Choline- and TMAO-related metabolites in plasma of female Collaborative Cross mice at baseline

Plasma was taken from female mice of 22 Collaborative Cross strains, a genetically diverse panel of recombinant inbred lines, after two weeks on a standard AIN-76A diet and before they were switched to experimental diets. A targeted LC-MS/MS assay measured five small molecules linked to choline metabolism and TMAO production: betaine, choline, phosphocholine, carnitine and trimethylamine N-oxide (TMAO). TMAO is made in the liver from trimethylamine, which gut microbes release from dietary choline and carnitine.

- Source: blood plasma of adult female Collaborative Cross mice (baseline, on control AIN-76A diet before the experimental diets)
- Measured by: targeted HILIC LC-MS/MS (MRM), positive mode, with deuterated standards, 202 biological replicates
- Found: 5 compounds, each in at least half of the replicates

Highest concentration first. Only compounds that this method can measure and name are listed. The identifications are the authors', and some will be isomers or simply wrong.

1. Betaine
2. Choline
3. Carnitine
4. Phosphocholine
5. Trimethylamine N-oxide

The animals span many genetically distinct strains, so levels in any single strain may differ from this pooled picture.